== hccsb Holocytochrome c-type synthase, Danio rerio ==

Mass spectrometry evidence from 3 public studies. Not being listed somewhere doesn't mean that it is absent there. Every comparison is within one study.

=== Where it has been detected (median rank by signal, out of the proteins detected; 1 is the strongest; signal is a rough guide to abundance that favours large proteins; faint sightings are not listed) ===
embryo — no. 1900 of 3800 (1 study)
PAC2 cells — no. 3400 of 6400 (1 study)
larval trunk — no. 4400 of 6800 (1 study)

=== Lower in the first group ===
day 28 (late stationary phase) vs day 4 (early exponential phase), in zebrafish PAC2 embryonic cell line cultured cells: 2.2-fold (n=3)
day 18 (early stationary phase) vs day 7 (mid-exponential phase), in zebrafish PAC2 embryonic cell line cultured cells: quantified only in day 7 (n=3)